Mouse gastruloids at 120 h versus the starting embryonic stem cells: protein changes (rows 1–315 of 1578)

Mouse gastruloids are elongated embryo-like aggregates grown from about 300 embryonic stem cells in serum-free NDiff227 medium with a 48–72 h pulse of the Wnt activator CHIR99021. At 120 h they show axial organisation and contain neural, mesodermal and endodermal derivatives. The reference is the undifferentiated ES cells grown in serum with LIF before aggregation.

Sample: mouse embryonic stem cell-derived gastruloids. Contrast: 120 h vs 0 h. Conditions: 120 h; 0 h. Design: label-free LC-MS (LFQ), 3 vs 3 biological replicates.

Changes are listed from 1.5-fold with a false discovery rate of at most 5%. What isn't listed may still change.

Of 5437 proteins compared, 776 were higher and 802 lower in “120 h” than in “0 h”.

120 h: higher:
symbol	description	factor	replicates agreeing
Ncam1	Neural cell adhesion molecule 1	65×	3/3
Crabp2	Cellular retinoic acid-binding protein 2	25×	3/3
Nsd2	Histone-lysine N-methyltransferase NSD2	18×	3/3
Lhpp	Phospholysine phosphohistidine inorganic pyrophosphate phosphatase	16×	3/3
Mrc2	C-type mannose receptor 2	15×	3/3
Znf22	Zinc finger protein 22	11×	3/3
Fn1	Fibronectin	11×	3/3
Crabp1	Cellular retinoic acid-binding protein 1	11×	3/3
Rbp1	Retinol-binding protein 1	9.8×	3/3
Dpysl4	Dihydropyrimidinase-related protein 4	9.7×	3/3
Macroh2a2	Core histone macro-H2A.2	8.9×	3/3
Msi1	RNA-binding protein Musashi homolog 1	8.3×	3/3
Rbmx	RNA-binding motif protein, X chromosome	8.2×	3/3
Hp1bp3	Heterochromatin protein 1-binding protein 3	7.3×	3/3
Vil1	Villin-1	7.2×	3/3
Hmga2	High mobility group protein HMGI-C	7×	3/3
Cbx2	Chromobox protein homolog 2	6.6×	3/3
Dpysl2	Dihydropyrimidinase-related protein 2	6.5×	3/3
Hmgb3	High mobility group protein B3	5.9×	3/3
Ca3	Carbonic anhydrase 3	5.2×	3/3
Mest	Mesoderm-specific transcript protein	5.1×	3/3
Fzd2	Frizzled-2	4.9×	3/3
Lrp1	Prolow-density lipoprotein receptor-related protein 1	4.9×	3/3
H1-0	Histone H1.0	4.7×	3/3
Mex3a	Mex3 RNA binding family member A	4.6×	3/3
Arid3b	AT-rich interactive domain-containing protein 3B	4.5×	3/3
H1f10	H1 histone family, member X	4.5×	3/3
Clip1	CAP-Gly domain-containing linker protein 1	4.5×	3/3
Zc3hav1l	Zinc finger CCCH-type antiviral protein 1-like	4.4×	3/3
Pafah1b2	Platelet-activating factor acetylhydrolase IB subunit alpha2	4.3×	3/3
Sort1	Sortilin	4.3×	3/3
Ptbp2	Polypyrimidine tract-binding protein 2	4.2×	3/3
Vangl2	Vang-like protein 2	4.2×	3/3
Dpysl5	Dihydropyrimidinase-related protein 5	4.1×	3/3
Znf385a	Zinc finger protein 385A	4×	3/3
Suv39h1	Histone-lysine N-methyltransferase SUV39H1	4×	3/3
Ror2	Tyrosine-protein kinase transmembrane receptor ROR2	4×	3/3
Ccdc50	Coiled-coil domain-containing protein 50	4×	3/3
Rbm3	RNA-binding protein 3	3.9×	3/3
Arxes2/Arxes1	Adipocyte-related X-chromosome expressed sequence 2	3.8×	3/3
Hsd17b7	3-keto-steroid reductase/17-beta-hydroxysteroid dehydrogenase 7	3.8×	3/3
Akr1e2	1,5-anhydro-D-fructose reductase	3.7×	3/3
Epb41l3	Band 4.1-like protein 3	3.7×	3/3
Acp2	Lysosomal acid phosphatase	3.7×	3/3
Msi2	RNA-binding protein Musashi homolog 2	3.6×	3/3
Gdpd1	Lysophospholipase D GDPD1	3.6×	3/3
Pxdn	Peroxidasin homolog	3.5×	3/3
Fads1	Acyl-CoA (8-3)-desaturase	3.5×	3/3
Arid1b	AT-rich interactive domain-containing protein 1B	3.5×	3/3
Serpinh1	Serpin H1	3.5×	3/3
Decr1	2,4-dienoyl-CoA reductase [(3E)-enoyl-CoA-producing], mitochondrial	3.4×	3/3
Top2b	DNA topoisomerase 2-beta	3.4×	3/3
Rpl38	Large ribosomal subunit protein eL38	3.3×	3/3
Gulp1	PTB domain-containing engulfment adapter protein 1	3.3×	3/3
Ift22	Intraflagellar transport protein 22 homolog	3.3×	3/3
Mcrip1	Mapk-regulated corepressor-interacting protein 1	3.3×	3/3
Igf2bp3	Insulin-like growth factor 2 mRNA-binding protein 3	3.3×	3/3
Odc1	Ornithine decarboxylase	3.3×	3/3
Zcchc3	Zinc finger CCHC domain-containing protein 3	3.2×	3/3
Abracl	Costars family protein ABRACL	3.2×	3/3
Sh3pxd2b	SH3 and PX domain-containing protein 2B	3.2×	3/3
Kctd15	BTB/POZ domain-containing protein KCTD15	3.1×	3/3
Prkar2b	cAMP-dependent protein kinase type II-beta regulatory subunit	3.1×	3/3
Epb41	Protein 4.1	3.1×	3/3
Nmral1	NmrA-like family domain-containing protein 1	3×	3/3
Dbn1	Drebrin	3×	3/3
Acat2	Acetyl-CoA acetyltransferase, cytosolic	3×	3/3
Epdr1	Mammalian ependymin-related protein 1	3×	3/3
Macroh2a1	Core histone macro-H2A.1	3×	3/3
Lamp2	Lysosome-associated membrane glycoprotein 2	3×	3/3
Cisd2	CDGSH iron-sulfur domain-containing protein 2	2.9×	3/3
Dis3l2	DIS3-like exonuclease 2	2.9×	3/3
Cadm1	Cell adhesion molecule 1	2.9×	3/3
Poglut3	Protein O-glucosyltransferase 3	2.9×	3/3
Rcbtb2	RCC1 and BTB domain-containing protein 2	2.9×	3/3
Znf516	Zinc finger protein 516	2.9×	3/3
2410002F23Rik	RIKEN cDNA 2410002F23 gene	2.9×	3/3
Sec11a	Signal peptidase complex catalytic subunit SEC11A	2.9×	3/3

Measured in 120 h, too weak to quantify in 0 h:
symbol	protein name	replicates detected
Bloc1s5	Biogenesis of lysosome-related organelles complex 1 subunit 5	3/3
Greb1l	GREB1-like protein	3/3
Prtg	Protogenin	3/3
Vcan	Versican core protein	3/3
Aldh1a2	Retinal dehydrogenase 2	3/3
Arg1	Arginase-1	3/3
Frem2	FRAS1-related extracellular matrix protein 2	3/3
Dbp	D site-binding protein	3/3
Cdh2	Cadherin-2	3/3
Pbx1	Pre-B-cell leukemia transcription factor 1	3/3
Fabp7	Fatty acid-binding protein, brain	3/3
Hoxb9	Homeobox protein Hox-B9	3/3
Gpc1	Glypican-1	3/3
Pfn2	Profilin-2	3/3
Gpc3	Glypican-3	3/3
Ndn	Necdin	3/3
Nr6a1	Nuclear receptor subfamily 6 group A member 1	3/3
Col2a1	Collagen alpha-1(II) chain	3/3
Lef1	Lymphoid enhancer-binding factor 1	3/3
Meis1	Homeobox protein Meis1	3/3
Meox1	Homeobox protein MOX-1	3/3
Nr2f2	COUP transcription factor 2	3/3
Eml1	Echinoderm microtubule-associated protein-like 1	3/3
Tenm4	Teneurin-4	3/3
Efnb1	Ephrin-B1	3/3
Hemk2	Methyltransferase HEMK2	3/3
Gpc6	Glypican-6	3/3
Cdx2	Homeobox protein CDX-2	3/3
Rai1	Retinoic acid-induced protein 1	3/3
Cntfr	Ciliary neurotrophic factor receptor subunit alpha	3/3
Mcc	Mutated in colorectal cancers	3/3
Mpp2	MAGUK p55 subfamily member 2	3/3
Hsd11b2	11-beta-hydroxysteroid dehydrogenase type 2	3/3
Foxc2	Forkhead box protein C2	3/3
Igfbp5	Insulin-like growth factor-binding protein 5	3/3
Pcbd1	Pterin-4-alpha-carbinolamine dehydratase	3/3
Kct2	Keratinocyte-associated transmembrane protein 2	3/3
Phc2	Polyhomeotic-like protein 2	3/3
Fbn1	Fibrillin-1	3/3
Naglu	Alpha-N-acetylglucosaminidase	3/3
Extl2	Exostosin-like 2	3/3
Ca14	Carbonic anhydrase 14	3/3
Spata31d1d	Spermatogenesis associated 31 subfamily D, member 1D	3/3
Ptn	Pleiotrophin	3/3
AW551984	von Willebrand factor A domain-containing protein 5A	3/3
Greb1	Protein GREB1	3/3
Slbp	Histone RNA hairpin-binding protein	3/3
Ptpn9	Tyrosine-protein phosphatase non-receptor type 9	3/3
Gli2	Zinc finger protein GLI2	3/3
Peg12	FRAT3	3/3
Uggt2	UDP-glucose:glycoprotein glucosyltransferase 1	3/3
Flrt3	Leucine-rich repeat transmembrane protein FLRT3	3/3
Zfp36l1	mRNA decay activator protein ZFP36L1	3/3
Znf629	Zinc finger protein 629	3/3
Tmsb10	Thymosin beta-10	3/3
Erbin	Erbin	3/3
Pbx3	Pre-B-cell leukemia transcription factor 3	3/3
Emilin1	EMILIN-1	3/3
Dipk2a	Divergent protein kinase domain 2A	3/3
Chd3	Chromodomain helicase DNA binding protein 3	3/3
Sall3	Sal-like protein 3	3/3
Dync2h1	Cytoplasmic dynein 2 heavy chain 1	3/3
Fbln1	Fibulin-1	3/3
Dclk1	Serine/threonine-protein kinase DCLK1	3/3
Hoxc8/Hoxb8	Homeobox protein Hox-C8	3/3
Zeb2	Zinc finger E-box-binding homeobox 2	3/3
Nrp2	Neuropilin-2	3/3
Tmem47	Transmembrane protein 47	3/3
Sox3/Sox21	Transcription factor SOX-3	3/3
Znf668	Zinc finger protein 668	3/3
Trim2	Tripartite motif-containing protein 2	3/3
Ptgr3	Prostaglandin reductase-3	3/3
Arf2	ADP-ribosylation factor 2	3/3
Zfp871	Uncharacterized protein	3/3
Pcdhgc3	Protocadherin gamma-C3	3/3
Zfp266	Zinc finger protein 266	3/3
Mgat2	Alpha-1,6-mannosyl-glycoprotein 2-beta-N-acetylglucosaminyltransferase	3/3
Dennd5b	DENN domain-containing protein 5B	3/3
Opa3	Optic atrophy 3 protein homolog	3/3

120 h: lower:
gene	description	factor	replicates agreeing
Ahnak	AHNAK nucleoprotein	340×	3/3
Tagln	Transgelin	96×	2/2
Sfn	14-3-3 protein sigma	71×	3/3
Bcam	Basal cell adhesion molecule	45×	2/2
Hspb1	Heat shock protein beta-1	33×	3/3
Lmna	Prelamin-A/C	28×	3/3
Rex2	Reduced expression 2	26×	3/3
Itga3	Integrin alpha-3	22×	3/3
Krt7	Keratin, type II cytoskeletal 7	18×	2/2
Dnmt3l	DNA (cytosine-5)-methyltransferase 3-like	16×	3/3
Pou5f1	POU domain, class 5, transcription factor 1	15×	3/3
Krt19	Keratin, type I cytoskeletal 19	15×	3/3
Gbp1	Guanylate-binding protein 1	15×	3/3
Crip1	Cysteine-rich protein 1	14×	3/3
L1td1	LINE-1 type transposase domain-containing protein 1	13×	3/3
Fabp3	Fatty acid-binding protein, heart	13×	2/2
Gsn	Gelsolin	12×	2/2
Lrp2	Low-density lipoprotein receptor-related protein 2	11×	3/3
Myo1c	Unconventional myosin-Ic	11×	3/3
Zfp57	Zinc finger protein 57	10×	3/3
Abcb1b/Abcb1a	ATP-dependent translocase ABCB1	10×	3/3
Anxa2	Annexin A2	10×	3/3
Utf1	Undifferentiated embryonic cell transcription factor 1	10×	3/3
Pkp2	Plakophilin-2	9.7×	3/3
Usp26	Ubiquitin carboxyl-terminal hydrolase 26	8.7×	3/3
Ass1	Argininosuccinate synthase	7.8×	3/3
Tdh	L-threonine 3-dehydrogenase, mitochondrial	7.7×	3/3
Pfkp	ATP-dependent 6-phosphofructokinase, platelet type	7.7×	3/3
Capg	Macrophage-capping protein	7.3×	3/3
Shroom2	Protein Shroom2	7.1×	3/3
Pycard	Apoptosis-associated speck-like protein containing a CARD	7×	3/3
Glrx	Glutaredoxin-1	7×	3/3
Peg10	Retrotransposon-derived protein PEG10	6.6×	3/3
Jup	Junction plakoglobin	6.4×	3/3
Tuba3a	Tubulin alpha-3 chain	6.3×	3/3
Cnn2	Calponin-2	6.2×	3/3
Tet1	Methylcytosine dioxygenase TET1	6.1×	3/3
Enpp3	Ectonucleotide pyrophosphatase/phosphodiesterase family member 3	5.9×	3/3
Tpm1	Tropomyosin 1, alpha	5.9×	3/3
Oas1a	2'-5'-oligoadenylate synthase 1A	5.8×	2/2
Gcna	Germ cell nuclear acidic protein	5.7×	3/3
Anln	Anillin	5.7×	3/3
Ckb	Creatine kinase B-type	5.5×	3/3
Myo1e	Unconventional myosin-Ie	5.5×	3/3
Krt8	Keratin, type II cytoskeletal 8	5.5×	3/3
Tst	Thiosulfate sulfurtransferase	5.5×	3/3
Sptbn2	Spectrin beta chain	5.5×	3/3
Stat3	Signal transducer and activator of transcription 3	5.5×	3/3
Slc38a4	Sodium-coupled neutral amino acid transporter 4	5.4×	3/3
Myo18a	Unconventional myosin-XVIIIa	5.3×	3/3
Flnb	Filamin-B	5.3×	3/3
Llgl2	LLGL scribble cell polarity complex component 2	5.3×	3/3
Wdtc1	WD and tetratricopeptide repeats protein 1	5.2×	3/3
Pawr	PRKC apoptosis WT1 regulator protein	5.2×	3/3
Akap12	A-kinase anchor protein 12	5.2×	3/3
Apobec3	DNA dC->dU-editing enzyme APOBEC-3	5.1×	3/3
Lasp1	LIM and SH3 domain protein 1	5.1×	3/3
Stx3	Syntaxin-3	5×	2/2
Sord	Sorbitol dehydrogenase	5×	3/3
Plekhf2	Pleckstrin homology domain-containing family F member 2	4.9×	3/3
Rbmxl2		4.9×	3/3
Eras	GTPase ERas	4.8×	3/3
Nfatc2ip	NFATC2-interacting protein	4.8×	3/3
Ajuba	LIM domain-containing protein ajuba	4.7×	3/3
Mtcl1	Microtubule cross-linking factor 1	4.7×	3/3
Sgo2a	Shugoshin 2A	4.7×	3/3
Atp1b1	Sodium/potassium-transporting ATPase subunit beta-1	4.6×	3/3
Cth	Cystathionine gamma-lyase	4.6×	3/3
Tasor	Protein TASOR	4.6×	3/3
Rhox5	Homeobox protein Rhox5	4.5×	3/3
Zscan10	Zinc finger and SCAN domain-containing protein 10	4.5×	2/2
Ca2	Carbonic anhydrase 2	4.4×	3/3
Ifitm3	Interferon-induced transmembrane protein 3	4.4×	3/3
Npl	N-acetylneuraminate lyase	4.3×	3/3
Krt18	Keratin, type I cytoskeletal 18	4.3×	3/3
Cgn	Cingulin	4.3×	3/3
Pyst3	Dual specificity protein phosphatase	4.2×	3/3
Hspa1a/Hspa1b	Heat shock 70 kDa protein 1A	4.2×	3/3
Glipr2	Golgi-associated plant pathogenesis-related protein 1	4.2×	3/3

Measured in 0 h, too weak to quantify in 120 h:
symbol	protein	replicates detected
Septin1	Septin-1	3/3
Gbp2	Guanylate-binding protein 2	3/3
Anxa1	Annexin A1	3/3
Psmb10	Proteasome subunit beta type-10	3/3
Gbp3	Guanylate-binding protein 3	3/3
Cd9	CD9 antigen	3/3
Psmb8	Proteasome subunit beta type-8	3/3
Mcam	Cell surface glycoprotein MUC18	3/3
Fbxo15	F-box only protein 15	3/3
Myof	Myoferlin	3/3
Eppk1	Epiplakin	3/3
Dgka	Diacylglycerol kinase alpha	3/3
Irgm1	Interferon-gamma-inducible GTPase Ifggd3 protein	3/3
Icam1	Intercellular adhesion molecule 1	3/3
AU018091	Expressed sequence AU018091	3/3
Smtn	Smoothelin	3/3
Parp9	Protein mono-ADP-ribosyltransferase PARP9	3/3
Fbp2	Fructose-1,6-bisphosphatase isozyme 2	3/3
Cltb	Clathrin light chain B	3/3
S100a10	Protein S100-A10	3/3
Ahnak2		3/3
Gpa33	Cell surface A33 antigen	3/3
Chchd10	CHCH domain-containing protein	3/3
Rnf17	RING finger protein 17	3/3
Esrrb	Steroid hormone receptor ERR2	3/3
Klf5	Krueppel-like factor 5	3/3
Ap1m2	AP-1 complex subunit mu-2	3/3
Lgals3	Galectin-3	3/3
Coro1a	Coronin-1A	3/3
Lcp1	Plastin-2	3/3
Tapbp	Tapasin	3/3
Ifi35	Interferon-induced 35 kDa protein homolog	3/3
Pls1	Plastin-1	3/3
Parp14	Protein mono-ADP-ribosyltransferase PARP14	3/3
Sec14l1	SEC14-like protein 1	3/3
Anxa8	Annexin A8	3/3
Aldh1b1	Aldehyde dehydrogenase X, mitochondrial	3/3
Hsd17b14	L-fucose dehydrogenase	3/3
Gbp7	Guanylate-binding protein 7	3/3
Rbm47	RNA-binding protein 47	3/3
Slc6a6	Sodium- and chloride-dependent taurine transporter	3/3
Ndrg2	Protein NDRG2	3/3
Triml2	TU4 isoform A	3/3
Dppa2	Developmental pluripotency-associated protein 2	3/3
Rras	Ras-related protein R-Ras	3/3
Map6	Microtubule-associated protein 6	3/3
Cldn4	Claudin-4	3/3
Plekha1	Pleckstrin homology domain-containing family A member 1	3/3
Kit	Mast/stem cell growth factor receptor Kit	3/3
Khdc3	KH domain-containing protein 3	3/3
Chmp4c	Charged multivesicular body protein 4c	3/3
Nrk	Nik-related protein kinase	3/3
Mis18bp1	Mis18-binding protein 1	3/3
Nup62cl	Nucleoporin 62 C-terminal like	3/3
Mtmr12	Myotubularin-related protein 12	3/3
Dtx3l	E3 ubiquitin-protein ligase DTX3L	3/3
Nfkb2	Nuclear factor NF-kappa-B p100 subunit	3/3
Ccn1	CCN family member 1	3/3
Fbxo2	F-box only protein 2	3/3
Arhgap8	Rho GTPase-activating protein 8	3/3
Pla2g6	85/88 kDa calcium-independent phospholipase A2	3/3
Arhgef16	Rho guanine nucleotide exchange factor 16	3/3
Rgs10	Regulator of G-protein signaling 10	3/3
Pvr	Cd155	3/3
Pecam1	Platelet endothelial cell adhesion molecule	3/3
Ripk3	Receptor-interacting serine/threonine-protein kinase 3	3/3
Gtsf1l	Gametocyte-specific factor 1-like	3/3
Lactb	Serine beta-lactamase-like protein LACTB, mitochondrial	3/3
Sfmbt2	Scm-like with four MBT domains protein 2	3/3
Reep6	Receptor expression-enhancing protein 6	3/3
Gm17067	Predicted gene 17067	3/3
Parp10	Protein mono-ADP-ribosyltransferase PARP10	3/3
Zfp998	Zinc finger protein 998	3/3
Ybx2	Y-box-binding protein 2	3/3
Cdc42bpg	Serine/threonine-protein kinase MRCK gamma	3/3
Morc1	MORC family CW-type zinc finger protein 1	3/3
Cryab	Alpha-crystallin B chain	3/3
Enc1	Ectoderm-neural cortex protein 1	3/3
Zfp978	Zinc finger protein 978	3/3

Hoxb9, Pbx1, Cdh2 and Aldh1a2 were detected only at 120 h, consistent with posterior axial identity. Ncam1, Crabp1 and Crabp2 rise markedly. Core pluripotency proteins Pou5f1, Utf1 and Dnmt3l drop about tenfold or more. Differences in culture medium between ES cells and gastruloids may contribute to some changes.